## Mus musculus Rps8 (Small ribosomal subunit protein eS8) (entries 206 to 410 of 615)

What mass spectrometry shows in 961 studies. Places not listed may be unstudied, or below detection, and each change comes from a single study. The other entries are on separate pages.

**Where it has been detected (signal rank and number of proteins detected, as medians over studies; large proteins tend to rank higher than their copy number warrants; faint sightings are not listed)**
• small intestine	#410 of 6000 (2 studies, 280 to 540)
• midbrain	#390 of 5100 (1 study)
• B16-F10 cells	#470 of 7400 (1 study)
• pulmonary artery smooth muscle cells	#260 of 2200 (1 study)
• liver	#370 of 4500 (96 studies, middle half 230 to 520)
• cortical neurons (Mus musculus with West Nile virus)	#390 of 4800 (1 study)
• sublingual gland	#350 of 3900 (1 study)
• colon epithelium (Mus musculus with Citrobacter rodentium)	#440 of 6300 (1 study)
• left atrium	#410 of 5300 (2 studies, 400 to 420)
• glomerulus	#370 of 4200 (5 studies, 81 to 1000)
• neural retina	#450 of 6200 (2 studies, 230 to 670)
• Th17 cells	#390 of 4600 (2 studies, 81 to 690)
• PMJ2-R cells	#110 of 370 (1 study)
• MH22a cells	#460 of 6300 (1 study)
• gonadal adipose tissue	#470 of 6400 (1 study)
• ileum	#240 of 1600 (3 studies, 170 to 290)
• skeletal muscle endothelial cells	#170 of 810 (1 study)
• glomeruli	#590 of 9700 (1 study)
• right ventricle	#410 of 4800 (4 studies, 360 to 520)
• germinal vesicle oocytes	#370 of 3800 (2 studies, 220 to 510)
• dentate gyrus	#370 of 3800 (2 studies, 340 to 390)
• microglia	#450 of 5600 (10 studies, middle half 190 to 600)
• morula	#300 of 2400 (4 studies, 97 to 770)
• left ventricle	#420 of 4700 (6 studies, 320 to 570)
• alveolar macrophages	#380 of 4000 (1 study)
• spleen B cells	#470 of 5900 (2 studies, 190 to 740)
• right atrium	#460 of 5500 (2 studies)
• olfactory bulb	#380 of 3600 (3 studies, 340 to 1100)
• colonic mucus	#240 of 1500 (1 study)
• intestinal villus	#200 of 1000 (1 study)
• round spermatids	#500 of 6100 (2 studies, 460 to 530)
• hippocampal slice culture	#270 of 1800 (1 study)
• 8-cell embryo	#310 of 2400 (3 studies, 270 to 450)
• brain endothelial cells	#390 of 3700 (6 studies, 160 to 480)
• cerebellum	#430 of 4500 (10 studies, middle half 360 to 500)
• liver endothelial cells	#410 of 4100 (1 study)
• thoracic aorta	#430 of 4400 (2 studies, 380 to 490)
• extensor digitorum longus muscle	#380 of 3400 (2 studies, 360 to 410)
• blood myeloid cells	#520 of 6000 (1 study)
• lung endothelial cells	#200 of 900 (1 study)
• heart endothelial cells	#190 of 820 (1 study)
• frontal cortex	#490 of 5400 (2 studies, 340 to 650)
• cortical projection neurons	#250 of 1400 (1 study)
• retina	#410 of 3800 (14 studies, middle half 310 to 590)
• bone marrow neutrophils	#420 of 3700 (4 studies, 220 to 670)
• kidney tubules	#540 of 6100 (2 studies, 520 to 560)
• trachea	#250 of 1300 (1 study)
• cortical cultures	#360 of 2700 (2 studies, 280 to 440)
• cornea	#220 of 1000 (2 studies, 200 to 250)
• cornea (Mus musculus with Homo sapiens)	#200 of 830 (1 study)
• KPK cells	#430 of 3700 (1 study)
• forebrain	#490 of 4700 (2 studies, 370 to 610)
• lens fiber cells	#350 of 2300 (1 study)
• cortical cultures (Mus musculus with Human alphaherpesvirus 1)	#460 of 4100 (1 study)
• aortic root	#360 of 2400 (1 study)
• spinal cord neural stem cells	#540 of 5400 (1 study)
• cecal submucosal edema	#340 of 2100 (1 study)
• sciatic nerve	#550 of 5500 (6 studies, 180 to 1700)
• hepatocellular carcinoma tumor	#250 of 1100 (1 study)
• brainstem	#520 of 5000 (2 studies, 190 to 860)
• brown adipose tissue	#490 of 4300 (11 studies, middle half 410 to 580)
• metaphase II oocytes	#310 of 1600 (1 study)
• hepatocytes	#460 of 3600 (6 studies, 74 to 990)
• motor cortex	#350 of 2100 (1 study)
• oocytes	#360 of 2000 (7 studies, 110 to 820)
• ovary	#660 of 6900 (2 studies, 450 to 880)
• Th2 cells	#680 of 7200 (2 studies, 500 to 860)
• reticulocytes	#370 of 2000 (1 study)
• epididymal white adipose tissue	#570 of 4800 (5 studies, 220 to 1300)
• liver sinusoidal endothelial cells	#660 of 6500 (1 study)
• 1-cell embryo	#370 of 2000 (2 studies, 300 to 440)
• lung neutrophils	#530 of 4000 (2 studies, 240 to 820)
• alveolar type 2 cells	#530 of 3700 (1 study)
• skeletal muscle	#490 of 3200 (15 studies, middle half 400 to 730)
• kidney	#620 of 5100 (27 studies, middle half 460 to 740)
• Renca cells	#270 of 920 (1 study)
• periodontal ligament	#200 of 500 (1 study)
• MII oocytes	#550 of 3800 (4 studies, 370 to 980)
• soleus muscle	#540 of 3500 (8 studies, middle half 410 to 950)
• marginal zone B cells	#650 of 4900 (1 study)
• splenic marginal zone B cells	#650 of 4900 (1 study)
• hippocampal graft (Homo sapiens with Mus musculus)	#820 of 7600 (1 study)
• heart left ventricle	#470 of 2500 (8 studies, middle half 360 to 590)
• hippocampus	#610 of 4100 (43 studies, middle half 490 to 930)
• heart	#560 of 3400 (35 studies, middle half 470 to 740)
• diaphragm	#760 of 6100 (1 study)
• intestine	#770 of 6000 (4 studies, 310 to 1000)
• blood plasma	#490 of 2400 (1 study)
• visceral adipose tissue	#790 of 6300 (2 studies, 620 to 970)
• astrocytes	#830 of 6800 (2 studies, 560 to 1100)
• kidney (Mus musculus with Mouse kidney parvovirus)	#460 of 2100 (1 study)
• intestinal dendritic cells	#240 of 580 (1 study)
• MC3T3 cells	#220 of 480 (1 study)
• bone marrow myeloid cells	#180 of 300 (1 study)
• flexor digitorum brevis muscle	#420 of 1700 (1 study)
• podocytes	#760 of 5500 (2 studies, 260 to 1200)
• ear dermis	#460 of 2000 (1 study)
• spinal cord	#590 of 3300 (6 studies, 210 to 890)
• cortex	#600 of 3400 (4 studies, 540 to 4200)
• cerebral cortex	#700 of 4400 (16 studies, middle half 460 to 950)
• late 1-cell embryo	#770 of 5200 (2 studies, 650 to 880)
• synovial fluid	#470 of 2000 (1 study)
• monocytic MDSCs	#460 of 1900 (1 study)
• striatum	#730 of 4700 (11 studies, middle half 600 to 1200)
• myeloid-derived suppressor cells	#200 of 340 (1 study)
• embryo head	#940 of 7400 (1 study)
• brain	#750 of 4700 (46 studies, middle half 510 to 1100)
• intestinal smooth muscle	#340 of 960 (1 study)
• colon epithelial cells	#760 of 4700 (5 studies, 95 to 1300)
• mixed forebrain culture	#650 of 3300 (1 study)
• cone photoreceptors	#380 of 1100 (1 study)
• subcutaneous adipose tissue	#900 of 6200 (2 studies, 900 to 910)
• hypothalamus	#720 of 3900 (9 studies, middle half 640 to 770)
• cerebral microvessels	#550 of 2300 (1 study)
• quadriceps muscle	#650 of 3100 (3 studies, 300 to 720)
• muscle	#690 of 3500 (2 studies, 520 to 860)
• aorta	#620 of 2800 (6 studies, 350 to 970)
• tendon	#570 of 2300 (3 studies, 49 to 1600)
• triceps brachii muscle	#530 of 2000 (1 study)
• tear fluid	#440 of 1300 (2 studies, 310 to 560)
• 4-cell embryo	#550 of 2000 (3 studies, 280 to 900)
• gonadal white adipose tissue	#400 of 1000 (1 study)
• cortico-hippocampal neurons	#750 of 3800 (1 study)
• 2-cell embryo	#530 of 1800 (2 studies, 430 to 630)
• prefrontal cortex	#920 of 5600 (4 studies, 730 to 1200)
• gastrocnemius muscle	#700 of 3100 (6 studies, 430 to 1100)
• bone marrow inflammatory monocytes	#1100 of 6700 (1 study)
• back skin dermis	#570 of 1900 (1 study)
• intestinal juice	#250 of 370 (1 study)
• amniotic fluid	#310 of 530 (1 study)
• tibialis anterior muscle	#590 of 1900 (4 studies, 220 to 660)
• bronchoalveolar lavage fluid	#580 of 1900 (2 studies, 450 to 720)
• late 2-cell embryo	#990 of 5200 (2 studies)
• cardiomyocytes	#590 of 1800 (3 studies, 400 to 650)
• cortical astrocytes	#870 of 3900 (2 studies, 140 to 1600)
• embryonic heart ventricle	#310 of 500 (1 study)
• N9 microglia	#1100 of 6300 (1 study)
• lacrimal gland	#550 of 1500 (1 study)
• dorsal root ganglion macrophages	#620 of 1900 (1 study)
• nucleus accumbens	#620 of 1700 (4 studies, 600 to 870)
• middle cerebral artery	#490 of 1100 (1 study)
• NSC-34 cells	#1200 of 6300 (1 study)
• caudate putamen	#590 of 1500 (1 study)
• medial prefrontal cortex	#780 of 2400 (1 study)
• skin fibroblasts	#1200 of 5400 (1 study)
• aortic arch	#720 of 1900 (2 studies, 470 to 980)
• small mesenteric artery	#540 of 1100 (1 study)
• medial forebrain bundle	#640 of 1500 (1 study)
• heart infarct border zone	#900 of 2900 (1 study)
• superior mesenteric artery	#850 of 2400 (1 study)
• blood basophils	#1100 of 3700 (1 study)
• ventral mesencephalon	#680 of 1500 (1 study)
• thalamus	#1300 of 5200 (2 studies, 550 to 2000)
• muscle-tendon junction	#1100 of 3400 (1 study)
• lung fibroblasts	#1500 of 7100 (1 study)
• urine	#910 of 2000 (1 study)
• ventral tegmental area	#1200 of 3200 (1 study)
• rod photoreceptors	#690 of 1100 (1 study)
• rectus femoris muscle	#1100 of 2700 (1 study)
• sperm	#1400 of 4200 (3 studies, 1100 to 1800)
• renal proximal tubule cells	#980 of 2000 (1 study)
• oocytes and preimplantation embryos	#1200 of 2600 (1 study)
• cerebrospinal fluid	#1000 of 2000 (2 studies, 920 to 1200)
• cochlea	#840 of 1300 (1 study)
• ML-1 cells	#2100 of 7000 (1 study)
• type II pneumocytes	#1000 of 1600 (1 study)
• peripheral nerve	#1500 of 2900 (1 study)
• cecal contents (microbial community with Mus musculus)	#1200 of 1800 (1 study)

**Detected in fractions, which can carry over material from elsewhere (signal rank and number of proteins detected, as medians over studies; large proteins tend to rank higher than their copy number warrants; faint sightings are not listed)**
• forebrain, ribosome-enriched fraction	#1 of 400 (1 study)
• induced regulatory T cells, cell surface	#14 of 2400 (1 study)
• frontal cortex, synaptosomes	#24 of 3000 (1 study)
• neocortex, polysomes	#21 of 2000 (1 study)
• small intestinal epithelial cells, cytosol	#34 of 4900 (1 study)
• mesothelial cells, cytosol	#35 of 4200 (1 study)
• neocortex, 80S ribosomes	#27 of 2200 (1 study)
• splenic dendritic cells, intracellular compartment	#23 of 1500 (1 study)
• macrophages, ribosomes	#24 of 1400 (1 study)
• stem cells, chromatin	#45 of 4300 (1 study)
• cortical neuron soma, soma	#55 of 5800 (1 study)
• bone marrow, cytoplasm	#66 of 7300 (1 study)
• mesothelial cells, membranes	#60 of 6000 (1 study)
• GT1-7 cells, light organelle pellet	#49 of 3500 (1 study)
• pancreas, extracellular matrix-enriched fraction	#29 of 1200 (1 study)
• small intestinal epithelial cells, membranes	#71 of 6400 (1 study)
• brain microvessels, microvascular fragments	#87 of 9100 (1 study)
• RAW264.7 osteoclast-like cells, extracellular vesicles	#23 of 610 (1 study)
• RAW264.7 cells, exosomes	#27 of 790 (1 study)
• brain, extracellular vesicles	#46 of 2300 (2 studies, 24 to 69)
• embryonic tissues, ribosomes	#25 of 570 (1 study)
• embryonic stem cells, cytosol	#64 of 3300 (1 study)
• cancer-associated fibroblasts, culture medium	#68 of 3400 (1 study)
• embryonic stem cells, ribosome pellet	#33 of 730 (1 study)
• 4T1 cells, small extracellular vesicles	#70 of 3300 (2 studies, 54 to 86)
• embryonic stem cells, ribosome-associated proteins	#34 of 730 (1 study)
• pluripotent stem cells, chromatin	#96 of 5600 (1 study)
• GT1-7 cells, mitochondria	#80 of 3400 (1 study)
• hepatic stellate cells, cytosol	#80 of 3100 (1 study)
• pachytene/diplotene/diakinesis spermatocytes, chromatin	#74 of 2000 (1 study)
• bone marrow, membranes	#160 of 8500 (1 study)
• K7M2 cells, extracellular vesicles	#46 of 700 (1 study)
• Neuro-2a cells, soluble fraction	#62 of 1300 (1 study)
• embryonic stem cells, mitotic chromosomes	#98 of 3100 (1 study)
• brain, ribosomes	#33 of 340 (1 study)
• testis, 80S ribosomes	#67 of 1400 (1 study)
• thymus, ribosomes	#28 of 230 (1 study)